# Sus scrofa NP_999472.1, 10 kDa heat shock protein, mitochondrial

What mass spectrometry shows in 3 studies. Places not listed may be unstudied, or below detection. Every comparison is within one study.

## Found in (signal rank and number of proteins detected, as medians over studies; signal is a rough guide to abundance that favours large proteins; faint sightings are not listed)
• muscle satellite cells: rank 190 of 2700 (1 study)
• heart: rank 270 of 1300 (2 studies, 180 to 350)
• skeletal muscle (upper arm): rank 340 of 1600 (1 study)
• skeletal muscle: rank 360 of 1800 (2 studies, 260 to 460)
• skeletal muscle (thigh): rank 460 of 1700 (1 study)
• biceps femoris muscle: rank 430 of 910 (1 study)
• triceps brachii muscle: rank 470 of 950 (1 study)